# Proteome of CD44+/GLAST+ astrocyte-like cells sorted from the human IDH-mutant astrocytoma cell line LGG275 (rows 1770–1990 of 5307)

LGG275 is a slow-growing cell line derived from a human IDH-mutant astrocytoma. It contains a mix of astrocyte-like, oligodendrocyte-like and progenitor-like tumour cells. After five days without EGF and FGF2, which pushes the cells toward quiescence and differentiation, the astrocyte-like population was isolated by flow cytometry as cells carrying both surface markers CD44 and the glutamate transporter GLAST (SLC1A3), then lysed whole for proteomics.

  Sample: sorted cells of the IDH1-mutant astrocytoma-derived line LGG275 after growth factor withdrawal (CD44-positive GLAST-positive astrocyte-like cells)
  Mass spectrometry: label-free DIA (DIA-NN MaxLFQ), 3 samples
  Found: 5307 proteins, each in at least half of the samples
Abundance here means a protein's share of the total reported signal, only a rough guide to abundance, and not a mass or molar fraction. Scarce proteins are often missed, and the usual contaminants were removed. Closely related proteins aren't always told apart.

gene name,accession,name,amount (ppm),seen in
EEA1,Q15075,Early endosome antigen 1,64,3/3
ACAA2,P42765,"3-ketoacyl-CoA thiolase, mitochondrial",64,3/3
GTF3C4,Q9UKN8,General transcription factor 3C polypeptide 4,64,3/3
MPC2,O95563,Mitochondrial pyruvate carrier 2,64,3/3
SETD7,Q8WTS6,Histone-lysine N-methyltransferase SETD7,64,3/3
NUDCD2,Q8WVJ2,NudC domain-containing protein 2,64,3/3
RBM10,P98175,RNA-binding protein 10,64,3/3
DNM1,Q05193,Dynamin-1,64,3/3
DDX23,Q9BUQ8,Probable ATP-dependent RNA helicase DDX23,64,3/3
BCCIP,Q9P287,BRCA2 and CDKN1A-interacting protein,64,3/3
HNRNPLL,Q8WVV9,Heterogeneous nuclear ribonucleoprotein L-like,64,3/3
DDX18,Q9NVP1,ATP-dependent RNA helicase DDX18,63,3/3
OGA,O60502,Protein O-GlcNAcase,63,3/3
PSMB8,P28062,Proteasome subunit beta type-8,63,3/3
MYH14,Q7Z406,Myosin-14,63,3/3
PNPLA8,Q9NP80,Calcium-independent phospholipase A2-gamma,63,3/3
TKFC,Q3LXA3,Triokinase/FMN cyclase,63,3/3
OAT,P04181,"Ornithine aminotransferase, mitochondrial",63,3/3
ABCE1,P61221,ATP-binding cassette sub-family E member 1,63,3/3
KIF1B,O60333,Kinesin-like protein KIF1B,63,3/3
BSCL2,Q96G97,Seipin,63,2/3
MPV17,P39210,Mitochondrial inner membrane protein Mpv17,63,3/3
NUP133,Q8WUM0,Nuclear pore complex protein Nup133,63,3/3
XPOT,O43592,Exportin-T,63,3/3
MCM7,P33993,DNA replication licensing factor MCM7,63,3/3
NDUFA12,Q9UI09,NADH dehydrogenase [ubiquinone] 1 alpha subcomplex subunit 12,63,3/3
DAZAP1,Q96EP5,DAZ-associated protein 1,63,3/3
PBDC1,Q9BVG4,Protein PBDC1,63,3/3
MRPL4,Q9BYD3,Large ribosomal subunit protein uL4m,63,3/3
NMT1,P30419,Glycylpeptide N-tetradecanoyltransferase 1,63,3/3
STRN4,Q9NRL3,Striatin-4,63,3/3
HMOX2,P30519,Heme oxygenase 2,63,3/3
EIF3H,O15372,Eukaryotic translation initiation factor 3 subunit H,62,3/3
HSD17B8,Q92506,(3R)-3-hydroxyacyl-CoA dehydrogenase,62,3/3
OSBP,P22059,Oxysterol-binding protein 1,62,3/3
RETSAT,Q6NUM9,"All-trans-retinol 13,14-reductase",62,3/3
VPS26A,O75436,Vacuolar protein sorting-associated protein 26A,62,3/3
MTIF2,P46199,"Translation initiation factor IF-2, mitochondrial",62,3/3
CCDC90B,Q9GZT6,"Coiled-coil domain-containing protein 90B, mitochondrial",62,3/3
ATP1B1,P05026,Sodium/potassium-transporting ATPase subunit beta-1,62,3/3
TNPO2,O14787,Transportin-2,62,3/3
AASDHPPT,Q9NRN7,L-aminoadipate-semialdehyde dehydrogenase-phosphopantetheinyl transferase,62,3/3
WASH3P/WASH2P,C4AMC7,Putative WAS protein family homolog 3,62,3/3
CRYZ,Q08257,Quinone oxidoreductase,62,3/3
MON2,Q7Z3U7,Protein MON2 homolog,62,3/3
KHDRBS2,Q5VWX1,"KH domain-containing, RNA-binding, signal transduction-associated protein 2",62,3/3
SEPTIN6,Q14141,Septin-6,62,3/3
KLC4,Q9NSK0,Kinesin light chain 4,62,3/3
RRBP1,Q9P2E9,Ribosome-binding protein 1,62,3/3
PPOX,P50336,Protoporphyrinogen oxidase,62,3/3
DENR,O43583,Density-regulated protein,61,3/3
TTLL12,Q14166,Tubulin--tyrosine ligase-like protein 12,61,3/3
CDK5,Q00535,Cyclin-dependent kinase 5,61,3/3
PANK2,Q9BZ23,"Pantothenate kinase 2, mitochondrial",61,3/3
TMEM87A,Q8NBN3,Transmembrane protein 87A,61,3/3
ITPR3,Q14573,"Inositol 1,4,5-trisphosphate-gated calcium channel ITPR3",61,3/3
GPHN,Q9NQX3,Gephyrin,61,3/3
AK4,P27144,"Adenylate kinase 4, mitochondrial",61,3/3
CPSF3,Q9UKF6,Cleavage and polyadenylation specificity factor subunit 3,61,3/3
ASAP1,Q9ULH1,"Arf-GAP with SH3 domain, ANK repeat and PH domain-containing protein 1",61,3/3
POLDIP2,Q9Y2S7,Polymerase delta-interacting protein 2,61,3/3
LIN7C,Q9NUP9,Protein lin-7 homolog C,61,3/3
ETHE1,O95571,"Persulfide dioxygenase ETHE1, mitochondrial",61,3/3
MCM2,P49736,DNA replication licensing factor MCM2,61,3/3
OGFR,Q9NZT2,Opioid growth factor receptor,61,3/3
UBQLN2,Q9UHD9,Ubiquilin-2,61,3/3
LEMD2,Q8NC56,LEM domain-containing protein 2,61,3/3
EDNRB,P24530,Endothelin receptor type B,61,3/3
SEPTIN10,Q9P0V9,Septin-10,61,3/3
MACF1,Q9UPN3,"Microtubule-actin cross-linking factor 1, isoforms 1/2/3/4/5",61,3/3
BCAP29,Q9UHQ4,B-cell receptor-associated protein 29,61,3/3
RAD21,O60216,Double-strand-break repair protein rad21 homolog,61,3/3
KIAA0513,O60268,Uncharacterized protein KIAA0513,60,3/3
DNM1L,O00429,Dynamin-1-like protein,60,3/3
ZNF512B,Q96KM6,Zinc finger protein 512B,60,3/3
ARF6,P62330,ADP-ribosylation factor 6,60,3/3
PREB,Q9HCU5,Guanine nucleotide-exchange factor SEC12,60,3/3
CASP3,P42574,Caspase-3,60,3/3
CLPB,Q9H078,Mitochondrial disaggregase,60,3/3
SLC12A9,Q9BXP2,Solute carrier family 12 member 9,60,3/3
ALCAM,Q13740,CD166 antigen,60,3/3
KLC1,Q07866,Kinesin light chain 1,60,3/3
PLBD2,Q8NHP8,Putative phospholipase B-like 2,60,3/3
TRIM9,Q9C026,E3 ubiquitin-protein ligase TRIM9,60,3/3
PRPF6,O94906,Pre-mRNA-processing factor 6,60,3/3
SPPL2B,Q8TCT7,Signal peptide peptidase-like 2B,60,3/3
ECSIT,Q9BQ95,"Evolutionarily conserved signaling intermediate in Toll pathway, mitochondrial",60,3/3
ARL1,P40616,ADP-ribosylation factor-like protein 1,60,3/3
STT3B,Q8TCJ2,Dolichyl-diphosphooligosaccharide--protein glycosyltransferase subunit STT3B,60,3/3
NF1,P21359,Neurofibromin,60,3/3
ANXA4,P09525,Annexin A4,60,3/3
USP7,Q93009,Ubiquitin carboxyl-terminal hydrolase 7,60,3/3
SAFB2,Q14151,Scaffold attachment factor B2,60,3/3
ANKFY1,Q9P2R3,Rabankyrin-5,59,3/3
DFFA,O00273,DNA fragmentation factor subunit alpha,59,3/3
SNX5,Q9Y5X3,Sorting nexin-5,59,3/3
AGPAT5,Q9NUQ2,1-acyl-sn-glycerol-3-phosphate acyltransferase epsilon,59,3/3
PLCB1,Q9NQ66,"1-phosphatidylinositol 4,5-bisphosphate phosphodiesterase beta-1",59,3/3
TRIM25,Q14258,E3 ubiquitin/ISG15 ligase TRIM25,59,3/3
DHRS7B,Q6IAN0,Dehydrogenase/reductase SDR family member 7B,59,3/3
PEF1,Q9UBV8,Peflin,59,3/3
BPNT1,O95861,"3'(2'),5'-bisphosphate nucleotidase 1",59,3/3
DBT,P11182,"Lipoamide acyltransferase component of branched-chain alpha-keto acid dehydrogenase complex, mitochondrial",59,3/3
NAE1,Q13564,NEDD8-activating enzyme E1 regulatory subunit,59,3/3
DNAH1,Q9P2D7,Dynein axonemal heavy chain 1,59,3/3
DGUOK,Q16854,"Deoxyguanosine kinase, mitochondrial",59,3/3
SEC62,Q99442,Translocation protein SEC62,59,3/3
MAP1S,Q66K74,Microtubule-associated protein 1S,59,3/3
SERPINB6,P35237,Serpin B6,59,3/3
TTC9C,Q8N5M4,Tetratricopeptide repeat protein 9C,59,3/3
ALDH16A1,Q8IZ83,Aldehyde dehydrogenase family 16 member A1,59,3/3
UFC1,Q9Y3C8,Ubiquitin-fold modifier-conjugating enzyme 1,59,3/3
GALK1,P51570,Galactokinase,59,3/3
RRAGA,Q7L523,Ras-related GTP-binding protein A,59,3/3
TBRG4,Q969Z0,FAST kinase domain-containing protein 4,59,3/3
PSMF1,Q92530,Proteasome inhibitor PI31 subunit,59,3/3
UNC45A,Q9H3U1,Protein unc-45 homolog A,59,3/3
SEPHS1,P49903,"Selenide, water dikinase 1",59,3/3
GCLC,P48506,Glutamate--cysteine ligase catalytic subunit,59,3/3
MANF,P55145,Mesencephalic astrocyte-derived neurotrophic factor,58,3/3
NFKBIE,O00221,NF-kappa-B inhibitor epsilon,58,3/3
ACYP2,P14621,Acylphosphatase-2,58,3/3
CARM1,Q86X55,Histone-arginine methyltransferase CARM1,58,3/3
CTSC,P53634,Dipeptidyl peptidase 1,58,3/3
BPHL,Q86WA6,Serine hydrolase BPHL,58,3/3
PITRM1,Q5JRX3,"Presequence protease, mitochondrial",58,3/3
GCN1,Q92616,Stalled ribosome sensor GCN1,58,3/3
USO1,O60763,General vesicular transport factor p115,58,3/3
DTD1,Q8TEA8,D-aminoacyl-tRNA deacylase 1,58,3/3
DIAPH1,O60610,Protein diaphanous homolog 1,58,3/3
ERG28,Q9UKR5,Ergosterol biosynthetic protein 28 homolog,58,3/3
COPS3,Q9UNS2,COP9 signalosome complex subunit 3,58,3/3
AGPAT3,Q9NRZ7,1-acyl-sn-glycerol-3-phosphate acyltransferase gamma,58,3/3
ATP5PF,P18859,"ATP synthase peripheral stalk subunit F6, mitochondrial",58,3/3
RAD50,Q92878,DNA repair protein RAD50,58,3/3
TMEM126A,Q9H061,Transmembrane protein 126A,58,3/3
CRLF3,Q8IUI8,Cytokine receptor-like factor 3,58,3/3
CELF1,Q92879,CUGBP Elav-like family member 1,58,3/3
METTL16,Q86W50,RNA N(6)-adenosine-methyltransferase METTL16,58,3/3
CLPP,Q16740,"ATP-dependent Clp protease proteolytic subunit, mitochondrial",58,3/3
SUMF2,Q8NBJ7,Inactive C-alpha-formylglycine-generating enzyme 2,58,3/3
EMC3,Q9P0I2,ER membrane protein complex subunit 3,58,3/3
JAGN1,Q8N5M9,Protein jagunal homolog 1,58,3/3
ABCF1,Q8NE71,ATP-binding cassette sub-family F member 1,58,3/3
PAPSS1,O43252,Bifunctional 3'-phosphoadenosine 5'-phosphosulfate synthase 1,58,3/3
RIC8A,Q9NPQ8,Chaperone Ric-8A,58,3/3
TSG101,Q99816,Tumor susceptibility gene 101 protein,58,3/3
FKBP8,Q14318,Peptidyl-prolyl cis-trans isomerase FKBP8,58,3/3
CBL,P22681,E3 ubiquitin-protein ligase CBL,57,3/3
NPTN,Q9Y639,Neuroplastin,57,3/3
AP3D1,O14617,AP-3 complex subunit delta-1,57,3/3
HMGCL,P35914,"Hydroxymethylglutaryl-CoA lyase, mitochondrial",57,3/3
STUB1,Q9UNE7,E3 ubiquitin-protein ligase CHIP,57,3/3
COPZ1,P61923,Coatomer subunit zeta-1,57,3/3
DNAJC3,Q13217,DnaJ homolog subfamily C member 3,57,3/3
SARS2,Q9NP81,"Serine--tRNA ligase, mitochondrial",57,3/3
APP,P05067,Amyloid-beta precursor protein,57,3/3
ERAP1,Q9NZ08,Endoplasmic reticulum aminopeptidase 1,57,3/3
RCC2,Q9P258,Protein RCC2,57,3/3
RAP1A,P62834,Ras-related protein Rap-1A,57,3/3
NDUFB11,Q9NX14,"NADH dehydrogenase [ubiquinone] 1 beta subcomplex subunit 11, mitochondrial",57,3/3
PNPT1,Q8TCS8,"Polyribonucleotide nucleotidyltransferase 1, mitochondrial",57,3/3
NARS2,Q96I59,Asparaginyl-tRNA synthetase,57,3/3
NAA50,Q9GZZ1,N-alpha-acetyltransferase 50,56,3/3
RBM12,Q9NTZ6,RNA-binding protein 12,56,3/3
KPNA3,O00505,Importin subunit alpha-4,56,3/3
NENF,Q9UMX5,Neudesin,56,3/3
PDCD5,O14737,Programmed cell death protein 5,56,3/3
PARN,O95453,Poly(A)-specific ribonuclease PARN,56,3/3
THNSL1,Q8IYQ7,Threonine synthase-like 1,56,3/3
USP39,Q53GS9,Ubiquitin carboxyl-terminal hydrolase 39,56,3/3
DPP6,P42658,A-type potassium channel modulatory protein DPP6,56,3/3
OXSR1,O95747,Serine/threonine-protein kinase OSR1,56,3/3
TPD52L2,O43399,Tumor protein D54,56,3/3
XPO5,Q9HAV4,Exportin-5,56,3/3
PABPC4,Q13310,Polyadenylate-binding protein 4,56,3/3
MLF2,Q15773,Myeloid leukemia factor 2,56,3/3
PALM,O75781,Paralemmin-1,56,3/3
MCCC1,Q96RQ3,"Methylcrotonoyl-CoA carboxylase subunit alpha, mitochondrial",56,3/3
EMC2,Q15006,ER membrane protein complex subunit 2,56,3/3
RABGAP1,Q9Y3P9,Rab GTPase-activating protein 1,56,3/3
LYRM7,Q5U5X0,Complex III assembly factor LYRM7,56,3/3
PTPN12,Q05209,Tyrosine-protein phosphatase non-receptor type 12,56,3/3
CYFIP2,Q96F07,Cytoplasmic FMR1-interacting protein 2,56,3/3
ANKRD17,O75179,Ankyrin repeat domain-containing protein 17,55,3/3
TMEM163,Q8TC26,Transmembrane protein 163,55,3/3
NCOA5,Q9HCD5,Nuclear receptor coactivator 5,55,3/3
CSTF2,P33240,Cleavage stimulation factor subunit 2,55,3/3
NACC1,Q96RE7,Nucleus accumbens-associated protein 1,55,3/3
CORO7,P57737,Coronin-7,55,3/3
C11orf54,Q9H0W9,Ester hydrolase C11orf54,55,3/3
AGPS,O00116,"Alkyldihydroxyacetonephosphate synthase, peroxisomal",55,3/3
ATL1,Q8WXF7,Atlastin-1,55,3/3
IAH1,Q2TAA2,Isoamyl acetate-hydrolyzing esterase 1 homolog,55,3/3
NTPCR,Q9BSD7,Cancer-related nucleoside-triphosphatase,55,3/3
DARS2,Q6PI48,"Aspartate--tRNA ligase, mitochondrial",55,3/3
JAM2,P57087,Junctional adhesion molecule B,55,3/3
SIGMAR1,Q99720,Sigma non-opioid intracellular receptor 1,55,3/3
GAMT,Q14353,Guanidinoacetate N-methyltransferase,55,3/3
PDPR,Q8NCN5,"Pyruvate dehydrogenase phosphatase regulatory subunit, mitochondrial",55,3/3
PFDN4,Q9NQP4,Prefoldin subunit 4,55,3/3
ENY2,Q9NPA8,Transcription and mRNA export factor ENY2,55,3/3
PTGR1,Q14914,Prostaglandin reductase 1,55,3/3
DDX24,Q9GZR7,ATP-dependent RNA helicase DDX24,55,3/3
LRRC47,Q8N1G4,Leucine-rich repeat-containing protein 47,55,3/3
CPOX,P36551,"Oxygen-dependent coproporphyrinogen-III oxidase, mitochondrial",55,3/3
ZFR,Q96KR1,Zinc finger RNA-binding protein,55,3/3
DNAJA3,Q96EY1,"DnaJ homolog subfamily A member 3, mitochondrial",55,3/3
SIRT3,Q9NTG7,"NAD-dependent protein deacetylase sirtuin-3, mitochondrial",55,3/3
ATP1B2,P14415,Sodium/potassium-transporting ATPase subunit beta-2,55,3/3
MCM4,P33991,DNA replication licensing factor MCM4,55,3/3
RPRD1A,Q96P16,Regulation of nuclear pre-mRNA domain-containing protein 1A,55,3/3
NEU1,Q99519,Sialidase-1,54,3/3
PLGRKT,Q9HBL7,Plasminogen receptor (KT),54,3/3
CHD4,Q14839,Chromodomain-helicase-DNA-binding protein 4,54,3/3
ARMC10,Q8N2F6,Armadillo repeat-containing protein 10,54,3/3
NUP214,P35658,Nuclear pore complex protein Nup214,54,3/3
RETREG2,Q8NC44,Reticulophagy regulator 2,54,3/3
UBE2H,P62256,Ubiquitin-conjugating enzyme E2 H,54,3/3
COMMD8,Q9NX08,COMM domain-containing protein 8,54,3/3
TPP2,P29144,Tripeptidyl-peptidase 2,54,3/3